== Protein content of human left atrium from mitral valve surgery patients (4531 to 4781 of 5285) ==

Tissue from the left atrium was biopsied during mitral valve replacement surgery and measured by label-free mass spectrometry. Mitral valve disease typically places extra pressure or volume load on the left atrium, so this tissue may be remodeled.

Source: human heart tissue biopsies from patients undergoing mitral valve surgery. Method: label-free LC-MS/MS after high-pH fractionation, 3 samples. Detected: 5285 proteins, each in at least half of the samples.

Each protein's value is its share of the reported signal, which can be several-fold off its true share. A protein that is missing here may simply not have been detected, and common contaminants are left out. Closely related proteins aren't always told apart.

gene,description,amount (ppm)
AIF1,Allograft inflammatory factor 1,1.9
NFKB2,Nuclear factor NF-kappa-B p100 subunit,1.9
CARMIL1,F-actin-uncapping protein LRRC16A,1.9
PPP1R3D,Protein phosphatase 1 regulatory subunit 3D,1.9
CTSS,Cathepsin S,1.9
SDF4,stromal cell derived factor 4,1.9
AKAP8L,A-kinase anchor protein 8-like,1.9
PLCL2,Inactive phospholipase C-like protein 2,1.8
UBR1,E3 ubiquitin-protein ligase UBR1,1.8
TMEM192,Transmembrane protein 192,1.8
SEC11A,Signal peptidase complex catalytic subunit SEC11A,1.8
GDAP1,Ganglioside-induced differentiation-associated protein 1,1.8
DDX39A,ATP-dependent RNA helicase DDX39A,1.8
SLC12A2,Solute carrier family 12 member 2,1.8
CD248,Endosialin,1.8
CSNK1A1L,Casein kinase I isoform alpha-like,1.8
PRKACG,cAMP-dependent protein kinase catalytic subunit gamma,1.8
COMMD7,COMM domain-containing protein 7,1.8
ARMC6,Armadillo repeat-containing protein 6,1.8
PDGFRA,Platelet-derived growth factor receptor alpha,1.8
UBE2L6,Ubiquitin/ISG15-conjugating enzyme E2 L6,1.8
LPCAT4,Lysophospholipid acyltransferase LPCAT4,1.8
MBLAC1,Metallo-beta-lactamase domain-containing protein 1,1.8
TRAPPC2L,Trafficking protein particle complex subunit 2-like protein,1.8
RBM15,RNA-binding protein 15,1.8
GABARAP,Gamma-aminobutyric acid receptor-associated protein,1.8
PLCB4,"1-phosphatidylinositol 4,5-bisphosphate phosphodiesterase beta-4",1.8
KLC2,Kinesin light chain 2,1.8
LPAR1,Lysophosphatidic acid receptor 1,1.8
SLTM,SAFB-like transcription modulator,1.8
BIN3,Bridging integrator 3,1.8
CSTF3,Cleavage stimulation factor subunit 3,1.8
RBCK1,RanBP-type and C3HC4-type zinc finger-containing protein 1,1.8
TM9SF4,Transmembrane 9 superfamily member 4,1.8
BCAS3,BCAS3 microtubule associated cell migration factor,1.8
HACD1,Very-long-chain (3R)-3-hydroxyacyl-CoA dehydratase 1,1.8
CMTR1,Cap-specific mRNA (nucleoside-2'-O-)-methyltransferase 1,1.8
ATRX,Transcriptional regulator ATRX,1.8
STRIP1,Striatin-interacting protein 1,1.8
CTNNBL1,Beta-catenin-like protein 1,1.8
SHARPIN,Sharpin,1.8
HYCC1,Hyccin,1.8
FYN,Tyrosine-protein kinase Fyn,1.8
NOTCH3,Neurogenic locus notch homolog protein 3,1.8
TRAPPC10,Trafficking protein particle complex subunit 10,1.8
SLC25A29,Mitochondrial basic amino acids transporter,1.8
RING1,E3 ubiquitin-protein ligase RING1,1.8
GCHFR,GTP cyclohydrolase 1 feedback regulatory protein,1.8
VKORC1L1,Vitamin K epoxide reductase complex subunit 1-like protein 1,1.8
NEDD4L,E3 ubiquitin-protein ligase NEDD4-like,1.8
MIOS,GATOR2 complex protein MIOS,1.8
UQCC4,Ubiquinol-cytochrome c reductase complex assembly factor 4,1.8
TSPAN14,Tetraspanin-14,1.8
MTMR12,Myotubularin-related protein 12,1.8
SFRP4,Secreted frizzled-related protein 4,1.8
GHDC,GH3 domain-containing protein,1.8
MYEF2,myelin expression factor 2,1.8
RALGAPB,Ral GTPase-activating protein subunit beta,1.8
CDC16,Cell division cycle protein 16 homolog,1.8
EHBP1,EH domain-binding protein 1,1.8
HSPA14,Heat shock 70 kDa protein 14,1.7
GNPNAT1,Glucosamine 6-phosphate N-acetyltransferase,1.7
RANBP9,Ran-binding protein 9,1.7
ENOSF1,enolase superfamily member 1,1.7
TRIM2,Tripartite motif-containing protein 2,1.7
DIRAS1,GTP-binding protein Di-Ras1,1.7
TBK1,Serine/threonine-protein kinase TBK1,1.7
ALG9,"Alpha-1,2-mannosyltransferase ALG9",1.7
RAP1GAP2,Rap1 GTPase-activating protein 2,1.7
TAP2,"transporter 2, ATP-binding cassette, sub-family B (MDR/TAP)",1.7
POLR2I,DNA-directed RNA polymerase II subunit RPB9,1.7
SBK2,Serine/threonine-protein kinase SBK2,1.7
EFNB1,Ephrin-B1,1.7
DTX3L,E3 ubiquitin-protein ligase DTX3L,1.7
PRORP,Mitochondrial ribonuclease P catalytic subunit,1.7
SLC44A1,Choline transporter-like protein 1,1.7
CAMK2A,calcium/calmodulin-dependent protein kinase II alpha,1.7
CCND2,G1/S-specific cyclin-D2,1.7
BUD31,Protein BUD31 homolog,1.7
MT-CO1,Cytochrome c oxidase subunit 1,1.7
CUL4B,cullin 4B,1.7
RGS10,Regulator of G-protein signaling 10,1.7
APOF,Apolipoprotein F,1.7
DGKA,Diacylglycerol kinase alpha,1.7
FAM91A1,Protein FAM91A1,1.7
POLR2D,DNA-directed RNA polymerase II subunit RPB4,1.7
ATP6AP2,"ATPase, H+ transporting, lysosomal accessory protein 2",1.7
CGGBP1,CGG triplet repeat-binding protein 1,1.7
MPDU1,Mannose-P-dolichol utilization defect 1 protein,1.7
IFNGR1,Interferon gamma receptor 1,1.7
ADAMTSL3,ADAMTS-like protein 3,1.7
PRPF4,U4/U6 small nuclear ribonucleoprotein Prp4,1.7
WRNIP1,ATPase WRNIP1,1.7
ZNG1B,Zinc-regulated GTPase metalloprotein activator 1B,1.7
MVK,mevalonate kinase,1.7
RNF146,E3 ubiquitin-protein ligase RNF146,1.7
PCSK1N,ProSAAS,1.7
MSH6,DNA mismatch repair protein Msh6,1.7
HIF1AN,Hypoxia-inducible factor 1-alpha inhibitor,1.7
CAMK1,Calcium/calmodulin-dependent protein kinase type 1,1.7
GFOD1,Glucose-fructose oxidoreductase domain-containing protein 1,1.7
NCAM2,Neural cell adhesion molecule 2,1.7
CASTOR2,Cytosolic arginine sensor for mTORC1 subunit 2,1.7
GRK5,G protein-coupled receptor kinase 5,1.7
LPA,Apolipoprotein(a),1.7
OTULIN,Ubiquitin thioesterase otulin,1.7
STX2,Syntaxin-2,1.7
HIC1,Hypermethylated in cancer 1 protein,1.7
FAM120C,Constitutive coactivator of PPAR-gamma-like protein 2,1.6
NR2C2AP,Nuclear receptor 2C2-associated protein,1.6
ELP4,elongator acetyltransferase complex subunit 4,1.6
NRBP2,Nuclear receptor-binding protein 2,1.6
LYAR,Cell growth-regulating nucleolar protein,1.6
PKP4,Plakophilin-4,1.6
DNAJB12,"DnaJ (Hsp40) homolog, subfamily B, member 12",1.6
IFITM3,Interferon-induced transmembrane protein 3,1.6
CNDP1,Beta-Ala-His dipeptidase,1.6
NEFM,Neurofilament medium polypeptide,1.6
MCMBP,Mini-chromosome maintenance complex-binding protein,1.6
FOCAD,Focadhesin,1.6
PARP9,Protein mono-ADP-ribosyltransferase PARP9,1.6
ROR2,Tyrosine-protein kinase transmembrane receptor ROR2,1.6
PLXNB1,Plexin-B1,1.6
ZC3H4,Zinc finger CCCH domain-containing protein 4,1.6
LDAF1,Lipid droplet assembly factor 1,1.6
TTC39A,Tetratricopeptide repeat protein 39A,1.6
KATNAL1,Katanin p60 ATPase-containing subunit A-like 1,1.6
FPGS,"Folylpolyglutamate synthase, mitochondrial",1.6
MICAL2,[F-actin]-monooxygenase MICAL2,1.6
DPP8,Dipeptidyl peptidase 8,1.6
GNPAT,Dihydroxyacetone phosphate acyltransferase,1.6
FBXL8,F-box/LRR-repeat protein 8,1.6
GPRIN3,G protein-regulated inducer of neurite outgrowth 3,1.6
ADNP,Activity-dependent neuroprotector homeobox protein,1.6
STK33,Serine/threonine-protein kinase 33,1.6
RNASEH2C,Ribonuclease H2 subunit C,1.6
POGLUT1,Protein O-glucosyltransferase 1,1.6
PRTFDC1,Phosphoribosyltransferase domain-containing protein 1,1.6
HGFAC,HGF activator,1.6
XIAP,E3 ubiquitin-protein ligase XIAP,1.6
AKAP6,A-kinase anchor protein 6,1.6
CDK16,Cyclin-dependent kinase 16,1.6
NME7,Nucleoside diphosphate kinase homolog 7,1.6
BCAR1,Breast cancer anti-estrogen resistance protein 1,1.6
ACOT8,Acyl-coenzyme A thioesterase 8,1.6
C6orf136,Uncharacterized protein C6orf136,1.6
DRAP1,Dr1-associated corepressor,1.6
ADAM9,Disintegrin and metalloproteinase domain-containing protein 9,1.6
TAF10,Transcription initiation factor TFIID subunit 10,1.6
BORCS5,BLOC-1-related complex subunit 5,1.6
NCOA7,Nuclear receptor coactivator 7,1.6
HACL1,2-hydroxyacyl-CoA lyase 1,1.6
MVB12B,Multivesicular body subunit 12B,1.6
SLC25A21,Mitochondrial 2-oxodicarboxylate carrier,1.6
DLG3,Disks large homolog 3,1.5
OSGEP,tRNA N6-adenosine threonylcarbamoyltransferase,1.5
PLA2G4A,Cytosolic phospholipase A2,1.5
IKBKB,Inhibitor of nuclear factor kappa-B kinase subunit beta,1.5
GABPA,GA-binding protein alpha chain,1.5
ZC3HAV1L,Zinc finger CCCH-type antiviral protein 1-like,1.5
ANO1,Anoctamin-1,1.5
SRP19,Signal recognition particle 19 kDa protein,1.5
GPX7,Glutathione peroxidase 7,1.5
STK4,Serine/threonine-protein kinase 4,1.5
HMGCS1,"Hydroxymethylglutaryl-CoA synthase, cytoplasmic",1.5
RPS6KA5,Ribosomal protein S6 kinase alpha-5,1.5
AMZ2,Archaemetzincin-2,1.5
NGRN,Neugrin,1.5
TIMP1,Metalloproteinase inhibitor 1,1.5
NTM,Neurotrimin,1.5
REEP2,Receptor expression-enhancing protein 2,1.5
AACS,Acetoacetyl-CoA synthetase,1.5
CHKB,Choline/ethanolamine kinase,1.5
CSTF1,Cleavage stimulation factor subunit 1,1.5
ADPGK,ADP-dependent glucokinase,1.5
TFEB,transcription factor EB,1.5
MAPKAP1,Target of rapamycin complex 2 subunit MAPKAP1,1.5
TRAF6,TNF receptor-associated factor 6,1.5
GOLM2,Protein GOLM2,1.5
SCFD2,Sec1 family domain-containing protein 2,1.5
NHP2,H/ACA ribonucleoprotein complex subunit 2,1.5
ATL1,Atlastin-1,1.5
MBNL2,Muscleblind-like protein 2,1.5
CSTF2T,Cleavage stimulation factor subunit 2 tau variant,1.5
IGF2,Insulin-like growth factor 2,1.5
ASCC1,Activating signal cointegrator 1 complex subunit 1,1.5
GLYAT,Glycine N-acyltransferase,1.5
DDX20,Probable ATP-dependent RNA helicase DDX20,1.5
CDA,Cytidine deaminase,1.5
ZBTB8OS,Protein archease,1.5
ITPRIP,"Inositol 1,4,5-trisphosphate receptor-interacting protein",1.5
EXOSC6,Exosome complex component MTR3,1.5
RAB3IP,Rab-3A-interacting protein,1.5
LMTK2,Serine/threonine-protein kinase LMTK2,1.5
SPTLC2,Serine palmitoyltransferase 2,1.5
DNAJC2,DnaJ homolog subfamily C member 2,1.5
PDE6D,"Retinal rod rhodopsin-sensitive cGMP 3',5'-cyclic phosphodiesterase subunit delta",1.5
NUP205,Nuclear pore complex protein Nup205,1.5
LIN7A,Protein lin-7 homolog A,1.5
SLC27A3,Long-chain fatty acid transport protein 3,1.5
HLA-E,"HLA class I histocompatibility antigen, alpha chain E",1.4
LSP1,Lymphocyte-specific protein 1,1.4
CCDC92,Coiled-coil domain-containing protein 92,1.4
ITPK1,Inositol-tetrakisphosphate 1-kinase,1.4
STK25,Serine/threonine-protein kinase 25,1.4
SSRP1,FACT complex subunit SSRP1,1.4
SETD9,SET domain-containing protein 9,1.4
PROCR,Endothelial protein C receptor,1.4
OSTM1,Osteopetrosis-associated transmembrane protein 1,1.4
NCS1,Neuronal calcium sensor 1,1.4
VTI1A,Vesicle transport through interaction with t-SNAREs homolog 1A,1.4
RIT2,GTP-binding protein Rit2,1.4
PXDNL,Probable oxidoreductase PXDNL,1.4
CAMLG,Guided entry of tail-anchored proteins factor CAMLG,1.4
ANKRD17,Ankyrin repeat domain-containing protein 17,1.4
EDEM3,ER degradation-enhancing alpha-mannosidase-like protein 3,1.4
GAR1,H/ACA ribonucleoprotein complex subunit 1,1.4
AKT3,RAC-gamma serine/threonine-protein kinase,1.4
UBXN2B,UBX domain-containing protein 2B,1.4
HMOX1,Heme oxygenase 1,1.4
NEDD4,E3 ubiquitin-protein ligase NEDD4,1.4
IFI35,Interferon-induced 35 kDa protein,1.4
ABCD1,ATP-binding cassette sub-family D member 1,1.4
NSUN4,5-cytosine rRNA methyltransferase NSUN4,1.4
EXOSC5,Exosome complex component RRP46,1.4
TPK1,Thiamine pyrophosphokinase 1,1.4
CBL,E3 ubiquitin-protein ligase CBL,1.4
BLOC1S3,Biogenesis of lysosome-related organelles complex 1 subunit 3,1.4
SSU72,RNA polymerase II subunit A C-terminal domain phosphatase SSU72,1.4
TERF2IP,Telomeric repeat-binding factor 2-interacting protein 1,1.4
CSF1R,Macrophage colony-stimulating factor 1 receptor,1.4
KIAA2013,Uncharacterized protein KIAA2013,1.4
HFE,Hereditary hemochromatosis protein,1.4
SLC25A10,solute carrier family 25 (mitochondrial carrier,1.4
ATP6AP1,V-type proton ATPase subunit S1,1.4
PQBP1,Polyglutamine-binding protein 1,1.4
RASA1,Ras GTPase-activating protein 1,1.4
TTL,Tubulin--tyrosine ligase,1.4
PRG4,Proteoglycan 4,1.4
COG8,Conserved oligomeric Golgi complex subunit 8,1.4
CYP2J2,Cytochrome P450 2J2,1.4
MTMR2,"Phosphatidylinositol-3,5-bisphosphate 3-phosphatase MTMR2",1.4
MTSS1,Protein MTSS 1,1.4
CLCN4,H(+)/Cl(-) exchange transporter 4,1.4
TNFAIP8L3,Tumor necrosis factor alpha-induced protein 8-like protein 3,1.4
AP3M2,AP-3 complex subunit mu-2,1.4
DEGS1,Sphingolipid delta(4)-desaturase DES1,1.4
SIK3,Serine/threonine-protein kinase SIK3,1.3
ITCH,itchy E3 ubiquitin protein ligase,1.3
CDKN2AIP,CDKN2A-interacting protein,1.3
CPSF3,Cleavage and polyadenylation specificity factor subunit 3,1.3